## Core histone macro-H2A.2 (MACROH2A2), Homo sapiens [Q9P0M6] (entries 1 to 276 of 830)

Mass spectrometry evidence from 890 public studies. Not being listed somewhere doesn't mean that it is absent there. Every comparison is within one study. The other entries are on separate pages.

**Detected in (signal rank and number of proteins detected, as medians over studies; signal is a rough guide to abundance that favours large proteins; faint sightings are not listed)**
- skin tumor — #63 of 6500 (1 study)
- KCNR cells — #91 of 8700 (1 study)
- MAST109 cells — #100 of 8700 (1 study)
- endothelial cells — #39 of 1000 (1 study)
- cortical plate — #67 of 2600 (1 study)
- Mast97 cells — #130 of 8700 (1 study)
- iPSC-derived neural cells — #120 of 8300 (1 study)
- cerebellar cortex — #44 of 790 (1 study)
- iPSC-derived cardiac cells — #150 of 6800 (1 study)
- OV231 cells — #150 of 7200 (1 study)
- striatum — #52 of 840 (1 study)
- medulloblastoma tumor — #170 of 8300 (1 study)
- cerebellar white matter — #58 of 890 (1 study)
- neurons — #150 of 5800 (1 study)
- iPSC-derived dopaminergic neurons — #190 of 8800 (1 study)
- hESC-derived organoids — #190 of 7200 (1 study)
- differentiated SH-SY5Y cells — #85 of 1300 (1 study)
- iPSC-derived podocytes — #140 of 3400 (1 study)
- craniopharyngioma — #150 of 3600 (1 study)
- pluripotent stem cell-derived neurons — #160 of 4100 (1 study)
- Ewing sarcoma xenograft tumors (Homo sapiens with Mus musculus) — #200 of 5600 (1 study)
- lateral ganglionic eminence — #74 of 770 (1 study)
- TT cells — #250 of 8100 (1 study)
- kidney organoids — #180 of 3800 (2 studies, 28 to 320)
- subplate — #85 of 830 (1 study)
- iPSC-derived neuronal cells — #260 of 7600 (1 study)
- brainstem organoids — #160 of 3000 (1 study)
- medial ganglionic eminence — #84 of 760 (1 study)
- COR-L24 cells — #280 of 8500 (1 study)
- iPSC-derived skeletal muscle cells — #110 of 1200 (1 study)
- PEO1 cells — #250 of 6300 (1 study)
- double-positive cells — #240 of 5800 (1 study)
- iPSC-derived cardiomyocytes — #240 of 4600 (8 studies, middle half 180 to 400)
- iPSC-derived retinal pigment epithelium — #310 of 7600 (1 study)
- tumor — #290 of 6200 (1 study)
- telencephalic organoids — #290 of 5900 (1 study)
- ventricular zone — #190 of 2600 (1 study)
- iPSC-derived cardioids — #260 of 4600 (1 study)
- brain organoids (Homo sapiens with Oropouche virus) — #280 of 5200 (1 study)
- spinal cord — #120 of 820 (1 study)
- embryoid bodies — #360 of 7200 (1 study)
- pancreatic neuroendocrine neoplasm — #360 of 7000 (1 study)
- Merkel cell carcinoma xenograft tumor (Homo sapiens with Mus musculus) — #450 of 11000 (1 study)
- cerebral organoids — #330 of 5400 (9 studies, middle half 270 to 370)
- cortical organoids — #310 of 4800 (5 studies, 180 to 430)
- dorsal subventricular zone — #130 of 770 (1 study)
- cortical neurons — #220 of 2200 (1 study)
- VCaP cells — #400 of 7100 (1 study)
- iPSC-derived neurons — #390 of 6800 (6 studies, 65 to 2900)
- WaGa cells (Homo sapiens with Merkel cell polyomavirus) — #310 of 4200 (1 study)
- retinal pigment epithelium — #410 of 7100 (1 study)
- vertebra bone marrow — #360 of 5400 (1 study)
- astrocytes (Homo sapiens with Human immunodeficiency virus 1 with Severe acute respiratory syndrome coronavirus 2) — #380 of 5600 (1 study)
- medulloblastoma — #450 of 7700 (2 studies, 160 to 740)
- SK-N-BE(2) cells — #390 of 5600 (1 study)
- A673 cells — #410 of 5900 (2 studies, 220 to 590)
- teratoma — #310 of 3400 (1 study)
- differentiated neurons — #320 of 3200 (1 study)
- neural progenitor cells — #470 of 6500 (4 studies, 270 to 610)
- KYSE-270 cells — #530 of 8300 (1 study)
- astrocytes (Homo sapiens with Severe acute respiratory syndrome coronavirus 2) — #450 of 5600 (1 study)
- NIH:OVCAR-3 cells — #420 of 4900 (1 study)
- pancreatic tumor epithelium — #340 of 3200 (1 study)
- skeletal muscle organoids — #190 of 920 (1 study)
- OV81.2 cells — #530 of 7200 (1 study)
- 1411H cells — #280 of 2100 (1 study)
- pancreatic islets — #430 of 4700 (3 studies, 420 to 1100)
- induced neurons — #530 of 6700 (4 studies, 250 to 1100)
- stem cell-derived islets — #440 of 4700 (1 study)
- thyroid gland — #410 of 4000 (3 studies, 230 to 1000)
- proximal tubular epithelial cells — #530 of 6400 (1 study)
- SK-N-BE(2) cells (Homo sapiens with Human alphaherpesvirus 3) — #500 of 5600 (1 study)
- ovary — #420 of 3600 (2 studies, 380 to 450)
- SH-SY5Y cells — #580 of 7100 (15 studies, middle half 300 to 930)
- astrocytes — #530 of 5600 (1 study)
- cardiac organoids — #510 of 5200 (2 studies, 400 to 630)
- endometrium — #450 of 4000 (1 study)
- ovarian tumor — #630 of 7300 (3 studies, 490 to 3500)
- iPSC-derived astrocytes — #610 of 6800 (4 studies, 430 to 2100)
- thoracic aorta — #610 of 6800 (1 study)
- N/TERT-1 keratinocytes — #620 of 6900 (1 study)
- lentoid bodies — #700 of 8700 (1 study)
- Hep3B2.1-7 cells — #630 of 6600 (1 study)
- OVSAHO cells — #540 of 5000 (1 study)
- neural stem cell spheroids — #400 of 2600 (1 study)
- frontal lobe — #420 of 3000 (1 study)
- nasal epithelium ALI culture — #510 of 4300 (1 study)
- nasal epithelium ALI culture (Homo sapiens with Severe acute respiratory syndrome coronavirus 2) — #520 of 4300 (1 study)
- pancreatic β-like cell spheroids — #390 of 2400 (1 study)
- iPSC-derived cortical neurons — #600 of 5500 (2 studies, 120 to 1100)
- NB1 cells — #750 of 8300 (2 studies, 500 to 1000)
- CHME3 cells — #510 of 3800 (1 study)
- CHLA-266 cells — #440 of 2700 (1 study)
- ovarian carcinoma — #560 of 4400 (1 study)
- ARPE-19 cells — #770 of 8300 (1 study)
- Flp-In T-REx 293 cells — #780 of 8300 (1 study)
- temporal artery — #570 of 4200 (1 study)
- skull bone marrow — #580 of 4300 (1 study)
- SW1463 cells — #840 of 8600 (1 study)
- HEK293T cells (Homo sapiens with Severe acute respiratory syndrome coronavirus 2) — #660 of 5200 (1 study)
- CaOV3 cells — #650 of 5000 (1 study)
- olfactory mucosa — #530 of 3300 (1 study)
- neuroblastoma cells — #480 of 2700 (2 studies, 250 to 710)
- prostate cancer organoids — #800 of 7100 (1 study)
- diffuse intrinsic pontine glioma cells — #490 of 2600 (1 study)
- JHOC-5 cells — #800 of 6900 (2 studies, 290 to 1300)
- pancreas — #580 of 3600 (6 studies, 440 to 2100)
- gingival fibroblasts (Homo sapiens with Human alphaherpesvirus 1) — #710 of 5200 (1 study)
- exocrine pancreas — #750 of 5800 (2 studies, 520 to 980)
- RD cells (Homo sapiens with Enterovirus A71) — #510 of 2600 (1 study)
- cerebellum — #610 of 3700 (4 studies, 280 to 870)
- urinary bladder — #700 of 4600 (1 study)
- QBI-293 cells — #870 of 7000 (1 study)
- follicular fluid — #330 of 980 (1 study)
- THP-1 macrophages (Homo sapiens with Vaccinia virus) — #910 of 7200 (1 study)
- SK-N-SH cells (Homo sapiens with Severe acute respiratory syndrome coronavirus 2) — #730 of 4600 (1 study)
- oral squamous cell carcinoma — #730 of 4600 (1 study)
- HK-2 cells — #750 of 4600 (2 studies, 510 to 990)
- articular chondrocytes — #940 of 7200 (1 study)
- 293T cells (Homo sapiens with Severe acute respiratory syndrome coronavirus 2) — #970 of 7600 (1 study)
- occipital artery — #740 of 4200 (1 study)
- pancreatic tumor — #820 of 5100 (4 studies, 530 to 1500)
- breast — #510 of 1900 (5 studies, 280 to 730)
- LUHMES cells — #800 of 4700 (2 studies, 240 to 1400)
- iPSC-derived midbrain progenitor cells — #960 of 6700 (1 study)
- mobilized peripheral blood CD34+ cells — #1100 of 8300 (1 study)
- appendix — #530 of 2000 (1 study)
- SK-N-SH cells — #680 of 3300 (1 study)
- pancreatic cancer cells — #940 of 6300 (3 studies, 240 to 4300)
- BE(2)-C cells — #880 of 5400 (2 studies, 300 to 1500)
- adrenal gland — #950 of 6300 (3 studies, 380 to 3100)
- colon organoids — #1000 of 7500 (1 study)
- nasal mucosa — #760 of 4000 (1 study)
- LS180 cells — #1300 of 11000 (1 study)
- A2780 cells — #1000 of 7300 (3 studies, 310 to 1200)
- SK-N-SH cells (Homo sapiens with Japanese encephalitis virus) — #700 of 3200 (1 study)
- leukemic stem/progenitor cells — #1100 of 7800 (1 study)
- Capan-2 cells — #870 of 4900 (1 study)
- iPSC-derived myoblasts — #940 of 5700 (1 study)
- MKL-1 cells (Homo sapiens with Merkel cell polyomavirus) — #800 of 3900 (1 study)
- colorectal cancer organoids — #1000 of 6300 (2 studies, 550 to 1500)
- choroid plexus organoids — #1000 of 6300 (1 study)
- SW620 cells — #930 of 5000 (6 studies, 98 to 4300)
- MCF7 and T47D cells — #1100 of 7400 (1 study)
- intestine — #670 of 2600 (1 study)
- SKOV3-IP1 cells — #1100 of 6300 (1 study)
- embryonic stem cells — #1100 of 7100 (6 studies, 540 to 2200)
- synovial membrane — #1100 of 7000 (1 study)
- glomeruli — #840 of 3800 (2 studies, 820 to 860)
- kidney tubules — #960 of 5000 (1 study)
- T-REx-293 cells — #1200 of 7100 (2 studies, 740 to 1600)
- low-grade serous ovarian carcinoma cell lines — #1000 of 5500 (1 study)
- iPSC-derived astrocytes (Homo sapiens with JC polyomavirus) — #1200 of 7600 (1 study)
- MCF7-TR cells — #780 of 3100 (1 study)
- NCI-H660 cells — #1400 of 9500 (1 study)
- lymph node — #630 of 2000 (1 study)
- NBL-S cells — #880 of 3900 (1 study)
- SK-N-SH cells (Homo sapiens with West Nile virus) — #800 of 3200 (1 study)
- kidney — #790 of 3100 (6 studies, 490 to 1500)
- rectal cancer — #900 of 4000 (1 study)
- cartilage chondrocytes — #790 of 3100 (1 study)
- Ewing sarcoma cells — #1200 of 7300 (1 study)
- 293T cells — #1100 of 5400 (2 studies, 930 to 1200)
- air-liquid interface bronchial epithelial cultures (Homo sapiens with Rhinovirus C) — #630 of 1900 (1 study)
- dental pulp — #430 of 870 (1 study)
- pelvis bone marrow — #1100 of 5500 (1 study)
- AML cells — #1100 of 5700 (3 studies, 950 to 2800)
- lung — #970 of 4400 (6 studies, 330 to 1400)
- paraganglioma — #870 of 3500 (1 study)
- BT-474 cells — #1200 of 6100 (3 studies, 360 to 3900)
- colon — #990 of 4300 (6 studies, 310 to 2600)
- OVCAR-3 cells — #1300 of 7300 (3 studies, 200 to 1300)
- limbal epithelial stem cells — #970 of 4100 (1 study)
- LNCaP cells — #1200 of 6300 (5 studies, 660 to 2500)
- PeTa cells — #940 of 3700 (1 study)
- pheochromocytoma cells — #930 of 3600 (1 study)
- dentate gyrus — #1100 of 4900 (1 study)
- cervical squamous cell carcinoma cells — #1200 of 6300 (1 study)
- HEK293 cells — #1200 of 6000 (40 studies, middle half 1000 to 1600)
- heart — #780 of 2400 (4 studies, 320 to 1600)
- HK-2 cells (Homo sapiens with Severe acute respiratory syndrome coronavirus 2) — #1000 of 4300 (1 study)
- decidua — #690 of 1900 (1 study)
- colorectal adenoma — #1200 of 5200 (2 studies, 930 to 1400)
- VL-17A cells — #1300 of 6100 (1 study)
- pelvis — #1200 of 5400 (1 study)
- valve interstitial cells — #1400 of 7600 (1 study)
- HepG2 cells — #1300 of 6700 (17 studies, middle half 950 to 1700)
- prostate cancer cells — #1400 of 7100 (3 studies, 500 to 1500)
- liver metastasis — #1400 of 7000 (1 study)
- C3A cells — #970 of 3400 (1 study)
- LGG275 astrocytoma cells — #1200 of 5300 (1 study)
- midbrain organoids — #1100 of 4400 (2 studies, 510 to 1700)
- DAOY cells — #1400 of 7000 (1 study)
- placenta — #840 of 2500 (1 study)
- TIG-3 cells — #1400 of 6700 (1 study)
- cancer cell lines — #1400 of 6900 (2 studies, 200 to 2600)
- ERα-CALUX cells — #1200 of 4700 (1 study)
- retina — #1100 of 4100 (2 studies, 77 to 2100)
- HEK293T cells — #1300 of 5400 (38 studies, middle half 830 to 1600)
- 22Rv1 cells — #1200 of 5200 (5 studies, 960 to 2500)
- LNCaP AI cells — #1400 of 6700 (1 study)
- peripheral blood leukocytes — #1100 of 4100 (1 study)
- LPS141 cells — #1400 of 6600 (1 study)
- neuroepithelial stem cells — #990 of 3200 (1 study)
- breast lobules — #530 of 900 (1 study)
- breast tumor — #1100 of 4100 (7 studies, 57 to 1700)
- spleen — #1000 of 3200 (1 study)
- kidney tubular epithelial cells — #1700 of 9200 (1 study)
- honeycomb cyst airway — #1100 of 3500 (1 study)
- 143B cells — #1200 of 4500 (1 study)
- colorectal tumor — #1400 of 6100 (3 studies, 1300 to 2400)
- UM-UC-3 cells — #1300 of 5200 (1 study)
- T47D cells — #1400 of 5700 (4 studies, 1300 to 1700)
- ovarian clear cell carcinoma cells — #1400 of 6100 (1 study)
- exocrine pancreas parenchyma — #900 of 2500 (1 study)
- granulosa cells — #1100 of 4000 (4 studies, 790 to 1500)
- testis — #1100 of 3900 (2 studies, 890 to 1400)
- metastatic pancreatic ductal adenocarcinoma tumor — #1500 of 7000 (1 study)
- lung airway cells — #700 of 1500 (1 study)
- TEX cells — #1500 of 6800 (1 study)
- A549 cells (Homo sapiens with Influenza A virus) — #1600 of 7100 (4 studies, 1300 to 3200)
- BT12 cells — #900 of 2400 (1 study)
- occipital cortex — #1200 of 3800 (1 study)
- osteosarcoma cells — #1600 of 7100 (1 study)
- SW480 and SW620 cells — #1100 of 3700 (1 study)
- LNCaP-abl cells — #820 of 1900 (1 study)
- SCC-25 cells — #1100 of 3300 (1 study)
- cardiac microtissue — #1100 of 3300 (1 study)
- SKM-1 cells — #1500 of 6000 (1 study)
- MO3.13 cells — #710 of 1300 (1 study)
- brain — #1400 of 4900 (4 studies, 1200 to 1600)
- EBC-1 cells — #1700 of 7100 (1 study)
- transplanted colon organoids — #1400 of 4700 (1 study)
- bone marrow mesenchymal stromal cells — #1400 of 4800 (2 studies, 1300 to 1500)
- melanoma — #1500 of 6100 (2 studies, 230 to 2900)
- SK-OV-3 cells — #1300 of 4400 (4 studies, 970 to 1600)
- parietal cortex — #1200 of 3700 (1 study)
- RKO cells — #1500 of 5600 (8 studies, middle half 780 to 1700)
- blastocyst — #1500 of 5800 (1 study)
- MDA-MB-468 cells — #1600 of 6200 (4 studies, 1400 to 1800)
- IMR-32 cells — #1100 of 3200 (1 study)
- MCF-7 cells — #1400 of 5000 (23 studies, middle half 1300 to 1800)
- HFFF2 cells (Homo sapiens with Human betaherpesvirus 5) — #1700 of 6800 (1 study)
- MCF10A cells — #1600 of 6300 (7 studies, 710 to 2200)
- lung adenocarcinoma cells — #1500 of 5600 (3 studies, 670 to 1800)
- urothelial tumoroids — #1300 of 3800 (1 study)
- urothelial cells (Homo sapiens with BK polyomavirus) — #1800 of 7500 (1 study)
- A549-ACE2 cells — #1500 of 5400 (2 studies, 1300 to 1700)
- SK-N-BE(2)-C cells — #1400 of 4700 (1 study)
- epidermis — #1100 of 2600 (1 study)
- A549-ACE2 cells (Homo sapiens with Severe acute respiratory syndrome coronavirus 2) — #1500 of 5400 (2 studies, 1300 to 1800)
- olfactory bulb — #1200 of 3300 (1 study)
- amniotic fluid cells — #1100 of 2700 (1 study)
- PSN1 cells — #2000 of 8900 (1 study)
- tonsil — #1300 of 3600 (2 studies, 950 to 1600)
- podocytes — #1100 of 2900 (1 study)
- pancreatic tumor stroma — #920 of 1900 (1 study)
- ileum — #1300 of 3500 (1 study)
- thyroid — #930 of 1900 (3 studies, 540 to 940)
- urothelial cells — #1800 of 7500 (1 study)
- SK-MEL-147 cells — #1900 of 8000 (1 study)
- A1847 cells — #1400 of 4400 (1 study)
- kidney tubulointerstitium — #1800 of 6800 (1 study)
- prostate — #1100 of 2500 (3 studies, 540 to 1400)
- Patu-T cells — #1100 of 2800 (1 study)
- NCI-H2030 cells — #1600 of 5600 (2 studies, 1400 to 1900)
- H4 cells — #1600 of 5100 (1 study)
- Expi293F cells — #1300 of 3400 (1 study)
- lung tumor — #1600 of 5100 (4 studies, 1100 to 2100)
- fibroblasts (Homo sapiens with Human betaherpesvirus 5) — #1800 of 6900 (1 study)
- A549-hACE2 cells — #1800 of 6700 (1 study)
- Burkitt lymphoma tumor — #1600 of 4900 (1 study)
- vertebra — #1700 of 5700 (1 study)
- skin organoid epidermis — #1900 of 7100 (1 study)
- cultured cancer cells — #2100 of 8300 (1 study)
- adipose tissue mast cells — #1200 of 3000 (1 study)